## tim44 (Mitochondrial import inner membrane translocase subunit tim44) in Schizosaccharomyces pombe

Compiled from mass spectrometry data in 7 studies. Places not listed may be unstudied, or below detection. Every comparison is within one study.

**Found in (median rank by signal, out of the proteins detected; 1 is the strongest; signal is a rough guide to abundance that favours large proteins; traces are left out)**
- cultured cells [rank 700 of 1800 (4 studies, 650 to 730)]

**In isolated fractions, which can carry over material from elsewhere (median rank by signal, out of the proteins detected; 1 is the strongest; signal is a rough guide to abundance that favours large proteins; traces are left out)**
- cultured cells, culture medium [rank 410 of 2800 (1 study)]

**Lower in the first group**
- phosphate-free medium for 8 h vs before starvation — Schizosaccharomyces pombe whole-cell lysates — 1.5-fold
- phosphate-free medium for 12 h vs before starvation — Schizosaccharomyces pombe whole-cell lysates — 1.6-fold
- phosphate-free medium for 24 h vs before starvation — Schizosaccharomyces pombe whole-cell lysates — 1.9-fold
- phosphate starvation for 12 h vs phosphate-replete medium — culture medium of Schizosaccharomyces pombe cells grown in defined synthetic medium for 12 h — 1.5-fold (n=3)

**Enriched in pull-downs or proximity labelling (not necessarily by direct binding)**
- Epe1ΔN150-GFP pull-down vs untagged control — anti-GFP pull-downs from Schizosaccharomyces pombe cells — quantified only in Epe1ΔN150-GFP (n=3)